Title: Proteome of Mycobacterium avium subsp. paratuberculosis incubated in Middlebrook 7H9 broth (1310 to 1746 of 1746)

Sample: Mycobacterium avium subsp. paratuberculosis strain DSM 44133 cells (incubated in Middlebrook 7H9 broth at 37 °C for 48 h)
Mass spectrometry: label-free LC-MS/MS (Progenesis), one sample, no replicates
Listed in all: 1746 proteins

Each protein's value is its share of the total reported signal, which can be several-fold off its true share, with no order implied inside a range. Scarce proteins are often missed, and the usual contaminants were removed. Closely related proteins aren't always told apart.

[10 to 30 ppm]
AAS02366, hypothetical protein
AAS02368
AAS02390, hypothetical protein
AAS02513, hypothetical protein
AAS02532, hypothetical protein
AAS02675, hypothetical protein
AAS02677, hypothetical protein
AAS02739, hypothetical protein
AAS03430, hypothetical protein
AAS03559
AAS03944, hypothetical protein
AAS04058, hypothetical protein
AAS04335, hypothetical protein
AAS04447
AAS04663, hypothetical protein
AAS04725
AAS04726
AAS04850, hypothetical protein
AAS04855, hypothetical protein
AAS04889, hypothetical protein
AAS04990, hypothetical protein
AAS05028, hypothetical protein
AAS05187, hypothetical protein
AAS05190, hypothetical protein
AAS05216, hypothetical protein
AAS05281, hypothetical protein
AAS05601, hypothetical protein
AAS05612, hypothetical protein
AAS05713, hypothetical protein
AAS05724
AAS05871, hypothetical protein
AAS05943
AAS05970, hypothetical protein
AAS06090, hypothetical protein
AAS06092, hypothetical protein
AAS06099, hypothetical protein
AAS06106, hypothetical protein
AAS06110, hypothetical protein
AAS06166, hypothetical protein
AAS06236, hypothetical protein
AAS06239, hypothetical protein
AAS06251
AAS06353, hypothetical protein
AAS06385, hypothetical protein
AAS06446
AAS06493, hypothetical protein
AAS06532
AAS06585, hypothetical protein
AAS06612, hypothetical protein
AAS06619, hypothetical protein
AAS06622
AAS06704
AAS06832, hypothetical protein
adk, Adenylate kinase
AGL36183, hypothetical protein
AGL39302, single-stranded nucleic acid binding R3H domain-containing protein
cobQ, Cobyric acid synthase
crgA, Cell division protein CrgA
ddl, D-alanine--D-alanine ligase
ELP46359, hypothetical protein
ENSBTAP00000000746
ENSBTAP00000001034
ENSBTAP00000006992
ENSBTAP00000007841
ENSBTAP00000008857
ENSBTAP00000016832
ENSBTAP00000017032
ENSBTAP00000017694
ENSBTAP00000023347
ENSBTAP00000031165
ETB00045, FAD-dependent oxidoreductase
ETB00103, diacylglycerol O-acyltransferase
ETB00114, TetR family transcriptional regulator
ETB00252, ABC transporter
ETB00278, asparaginase
ETB00508, transcriptional regulator
ETB00758, HAD family hydrolase
ETB00822, asparagine synthase
ETB01048, dihydrodipicolinate reductase
ETB01051, haloalkane dehalogenase
ETB01095, nitroreductase
ETB01098, short-chain dehydrogenase
ETB01160, endonuclease III
ETB01208, acetyl-CoA synthetase
ETB01250
ETB01306, TetR family transcriptional regulator
ETB01324, SAM-dependent methlyltransferase
ETB01329, hypothetical protein
ETB01458, rRNA methyltransferase
ETB01592, metallo-beta-lactamase
ETB01597, membrane protein
ETB01615, Tat-translocated enzyme
ETB01642, acyl-CoA dehydrogenase
ETB01677, short-chain dehydrogenase
ETB01687, DNA-binding protein
ETB01705, nuclear transport factor 2 (NTF2) domain protein
ETB01764, acyl-CoA dehydrogenase
ETB01861, ATP-binding protein
ETB01998, hydrogen peroxide-inducible protein
ETB02005, carboxymuconolactone decarboxylase
ETB02024, hypothetical protein
ETB02047, cyclase
ETB02093, acetyl-CoA acetyltransferase
ETB02195, TetR family transcriptional regulator
ETB02198, CDP-diacylglycerol--glycerol-3-phosphate 3-phosphatidyl-transferase
ETB02241, arginine deiminase
ETB02243, hypothetical protein
ETB02293, oxidoreductase
ETB02342, signal transduction histidine kinase
ETB02354, histidine kinase
ETB02422, sulfurtransferase
ETB02521
ETB02555, histidine kinase
ETB02558, elongation factor P
ETB02561, 3-dehydroquinate synthase
ETB02579, dihydroorotase
ETB02586, monooxygenase
ETB02677, UDP-N-acetylmuramoyl-L-alanyl-D-glutamate synthetase
ETB02702, primosome assembly protein PriA
ETB02713, membrane protein
ETB03014, esterase
ETB03245, hydrolase
ETB03253, thiosulfate sulfurtransferase
ETB03287, SAM-dependent methlyltransferase
ETB03378, MarR family transcripitonal regulator
ETB03413, amidase
ETB03424, luciferase
ETB03434, MFS transporter
ETB03622, elongation factor 4
ETB03711, gamma-glutamyl kinase
ETB03713, cytochrome P450
ETB03793, aminopeptidase N
ETB04021, hypothetical protein
ETB04026, membrane protein
ETB04085, (2Fe-2S)-binding protein
ETB04104, acyl-CoA dehydrogenase
ETB04381, hypothetical protein
ETB04424, glyoxalase
ETB04614, proline dehydrogenase
ETB04698, GTP-binding protein TypA
ETB04839, hypothetical protein
ETB04906, steroid delta-isomerase
ETB04945, LuxR family transcriptional regulator
ETB04991, catalase
ETB04997, IclR family transcriptional regulator
ETB05037
ETB05120, dihydrofolate reductase
ETB05810, pyridoxamine 5'-phosphate oxidase
ETB08923, orotate phosphoribosyltransferase
gpsA1, Glycerol-3-phosphate dehydrogenase [NAD(P)+] 1
murA, UDP-N-acetylglucosamine 1-carboxyvinyltransferase
mutM, Formamidopyrimidine-DNA glycosylase
nrdR, Transcriptional repressor NrdR
otsA, Trehalose-6-phosphate synthase
rbfA, Ribosome-binding factor A
rpmC, Large ribosomal subunit protein uL29
rpsZ, Small ribosomal subunit protein uS14B
smpB, SsrA-binding protein
tilS, tRNA(Ile)-lysidine synthase

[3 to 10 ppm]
AAS02335
AAS02396, hypothetical protein
AAS02462, hypothetical protein
AAS02651, hypothetical protein
AAS02744, hypothetical protein
AAS02788, hypothetical protein
AAS02836, hypothetical protein
AAS02936, hypothetical protein
AAS02955
AAS03110, hypothetical protein
AAS03116, hypothetical protein
AAS03132, hypothetical protein
AAS03263, hypothetical protein
AAS03310, hypothetical protein
AAS03737, hypothetical protein
AAS03989, hypothetical protein
AAS04231
AAS04414, hypothetical protein
AAS04557, hypothetical protein
AAS04687, hypothetical protein
AAS04744, hypothetical protein
AAS04986
AAS05029, hypothetical protein
AAS05204, hypothetical protein
AAS05303
AAS05571
AAS05613, hypothetical protein
AAS05654
AAS05667, hypothetical protein
AAS05676, hypothetical protein
AAS05680, hypothetical protein
AAS05764
AAS05863, hypothetical protein
AAS05869, hypothetical protein
AAS05893
AAS05899
AAS05980
AAS05989
AAS06029, hypothetical protein
AAS06046, hypothetical protein
AAS06072
AAS06095, hypothetical protein
AAS06136, hypothetical protein
AAS06212, hypothetical protein
AAS06219
AAS06230, hypothetical protein
AAS06254, hypothetical protein
AAS06259, hypothetical protein
AAS06329, hypothetical protein
AAS06344, hypothetical protein
AAS06357, hypothetical protein
AAS06359, hypothetical protein
AAS06376, hypothetical protein
AAS06539, hypothetical protein
AAS06567, hypothetical protein
AAS06670, hypothetical protein
AAS06742
AAS06759, hypothetical protein
AAS06760, hypothetical protein
AAS06772
AAS06808
AAS06852, hypothetical protein
AAS06868, hypothetical protein
AAS06896, hypothetical protein
AGL36455, putative conserved membrane protein
ENSBTAP00000008225
ENSBTAP00000014051
ENSBTAP00000017497
ENSBTAP00000017500
ENSBTAP00000021683
ENSBTAP00000025691
ENSBTAP00000030521
ENSBTAP00000035821
ENSBTAP00000040129
ENSBTAP00000040254
ENSBTAP00000045066
ETB00076, ferrochelatase
ETB00085, ABC transporter
ETB00095, NADH\x3aflavin oxidoreductase/NADH oxidase
ETB00105, hydroxyacid dehydrogenase
ETB00193, GDP-L-fucose synthase
ETB00197, membrane ATPase/protein kinase
ETB00268, RNA polymerase sigma factor SigI
ETB00287, TetR family transcriptional regulator
ETB00437, phosphoglycerate mutase
ETB00510, adenylate cyclase
ETB00517, acyl-CoA thioesterase
ETB00529, imidazoleglycerol-phosphate dehydratase
ETB00552, ATP-dependent DNA ligase
ETB00629, ABC transporter ATP-binding protein
ETB00687, ABC transporter ATPase
ETB00706, acyl-CoA synthetase
ETB00928, UDP-N-acetylmuramyl peptide synthase
ETB01041, membrane protein
ETB01097, cytochrome P450
ETB01109, TetR family transcriptional regulator
ETB01148, enoyl-CoA hydratase
ETB01237, Inhibition of morphological differentiation protein
ETB01277, hypothetical protein
ETB01281, membrane protein
ETB01334, crotonase
ETB01341, methyltransferase type 12
ETB01345, twin-arginine translocation pathway signal
ETB01616, peroxiredoxin
ETB01685, lipid-transfer protein
ETB01794, trehalose-phosphate synthase
ETB01868, pyridoxamine 5-phosphate oxidase
ETB01963, TetR family transcriptional regulator
ETB01995, calpastatin
ETB01999, hypothetical protein
ETB02039, oxidoreductase
ETB02045, oxidoreductase
ETB02046, alpha/beta hydrolase
ETB02050, 2-hydroxy-6-ketonona-2,4-dienedoic acid hydrolase
ETB02053, FAD-binding protein
ETB02079, amidohydrolase
ETB02096, TetR family transcriptional regulator
ETB02165, membrane protein
ETB02176, hypothetical protein
ETB02224, enoyl-CoA hydratase
ETB02231, N-acetyltransferase GCN5
ETB02262, metallophosphatase
ETB02285, manganese transporter
ETB02295, FAD dependent oxidoreductase
ETB02316, 16S rRNA methyltransferase
ETB02321, acyl-CoA dehydrogenase
ETB02340, 50S ribosomal protein L25
ETB02358, septation inhibitor protein
ETB02380, 16S rRNA methyltransferase
ETB02392, esterase
ETB02452, transcription-repair coupling factor
ETB02506, hypothetical protein
ETB02576, oxidoreductase
ETB02675, UDP-N-acetylmuramoyl-tripeptide--D-alanyl-D-alanine ligase
ETB02681, cell division protein FtsQ
ETB02683, laccase
ETB03081, 3-methyl-2-oxobutanoate hydroxymethyltransferase
ETB03130, glycerol-3-phosphate dehydrogenase
ETB03151, FAD-dependent pyridine nucleotide-disulfide oxidoreductase
ETB03306, luciferase
ETB03421, copper/zinc superoxide dismutase
ETB03423, FMNH2-utilizing oxygenase
ETB03489, phosphate starvation protein PhoH
ETB03608, ribonuclease Z
ETB03693, cyclase
ETB04004, 2-oxoisovalerate dehydrogenase subunit beta
ETB04285, nicotinate phosphoribosyltransferase
ETB04383, hypothetical protein
ETB04427, potassium transporter TrkA
ETB04471, multidrug ABC transporter ATP-binding protein
ETB04616, lipid-transfer protein
ETB04788, pyruvate phosphate dikinase
ETB04792, TetR family transcriptional regulator
ETB04793, nitroreductase
ETB04865, exodeoxyribonuclease VII large subunit
ETB04866, hypothetical protein
ETB04914, carbohydrate degradation protein
ETB05073, DNA-binding protein
ETB05123, ribonuclease BN
ETB05153, hypothetical protein
ETB08630, transcription antitermination regulator
ETB09685, monooxygenase
ETB25767, glycosyl transferase family 2
gatB, Aspartyl/glutamyl-tRNA(Asn/Gln) amidotransferase subunit B
hemA, Glutamyl-tRNA reductase
hemC, Porphobilinogen deaminase
MAP_0045, UPF0301 protein MAP_0045
MAP_4078, Putative S-adenosyl-L-methionine-dependent methyltransferase MAP_4078
metXA, Homoserine O-acetyltransferase
mqo, Probable malate:quinone oxidoreductase
mshB, 1D-myo-inositol 2-acetamido-2-deoxy-alpha-D-glucopyranoside deacetylase
murB, UDP-N-acetylenolpyruvoylglucosamine reductase
obg, GTPase Obg
recF, DNA replication and repair protein RecF
truB, tRNA pseudouridine synthase B

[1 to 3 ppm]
AAS02420, hypothetical protein
AAS02458, hypothetical protein
AAS03098
AAS03190
AAS03265, hypothetical protein
AAS03586
AAS03648, hypothetical protein
AAS04415, hypothetical protein
AAS04896, hypothetical protein
AAS05183, hypothetical protein
AAS05278, hypothetical protein
AAS05585
AAS06036, hypothetical protein
AAS06051, hypothetical protein
AAS06351, hypothetical protein
AAS06388, hypothetical protein
AAS06400, hypothetical protein
AAS06862, hypothetical protein
ENSBTAP00000002228
ENSBTAP00000007107
ENSBTAP00000008948
ENSBTAP00000016160
ENSBTAP00000016986
ENSBTAP00000021694
ENSBTAP00000056050
ETB00423, hypothetical protein
ETB00425, biotin synthase
ETB00692, transcriptional regulator
ETB00779, Cro/Cl family transcriptional regulator
ETB01223, oxidoreductase
ETB01380, GTP cyclohydrolase
ETB01395, adenine glycosylase
ETB01461, 2-C-methyl-D-erythritol 4-phosphate cytidylyltransferase
ETB01784, amidase
ETB01865, sulfonate ABC transporter ATP-binding protein
ETB01907, 4-amino-4-deoxychorismate lyase
ETB02132, TetR family transcriptional regulator
ETB02139, cyclase
ETB02273, hypothetical protein
ETB02294, hypothetical protein
ETB02338, hypothetical protein
ETB02543, Holliday junction DNA helicase RuvA
ETB02581, GNAT family acetyltransferase
ETB03118, cyclase
ETB03123, SAM dependent carboxyl methyltransferase
ETB03302, MFS transporter
ETB03668, histidine phosphatase
ETB04086, AMP-binding protein
ETB04105, acyl-CoA dehydrogenase
ETB04171, short-chain dehydrogenase
ETB04460, hypothetical protein
ETB04703, radical SAM protein
ETB04776, acyl-CoA dehydrogenase
ETB05612, MarR family transcriptional regulator
ETB33720, hypothetical protein
fabH, Mycobacterial beta-ketoacyl-[acyl-carrier-protein] synthase III
rlmN, Probable dual-specificity RNA methyltransferase RlmN
trmD, tRNA (guanine-N(1)-)-methyltransferase

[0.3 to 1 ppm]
AAS02807, hypothetical protein
AAS03607
AAS05554
AAS06032
AAS06133, hypothetical protein
AAS06151
AAS06187
AAS06260
AAS06342, hypothetical protein
AAS06566, hypothetical protein
ENSBTAP00000006445
ENSBTAP00000011729
ENSBTAP00000017988
ENSBTAP00000018185
ENSBTAP00000023364
ENSBTAP00000038262
ENSBTAP00000054917
ETB00253, daunorubicin resistance protein C
ETB01360, glyoxalase
ETB01634, diguanylate cyclase
ETB04022, peroxiredoxin
ETB04050, hypothetical protein
ETB04077, amidohydrolase
ETB47615, 2-methylcitrate dehydratase
fdhD, Sulfur carrier protein FdhD
sir2, Sulfite reductase [ferredoxin] 2

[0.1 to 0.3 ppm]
AAS03272, hypothetical protein
AAS06016, hypothetical protein
ETB00106, nitroreductase
ETB03122, hypothetical protein
pyrH, Uridylate kinase

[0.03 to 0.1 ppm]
AAS02378, hypothetical protein
AAS03357
ENSBTAP00000012050
ENSBTAP00000017167
ENSBTAP00000022210
ENSBTAP00000052671
ETB01328, hypothetical protein
ETB05595, ketol-acid reductoisomerase
ETB29313, 3-beta hydroxysteroid dehydrogenase
MAP_2558, Putative O-methyltransferase MAP_2558

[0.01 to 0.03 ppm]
AAS03574
ETB02290, hypothetical protein

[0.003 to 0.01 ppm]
AAS03364
ETB06824, formate dehydrogenase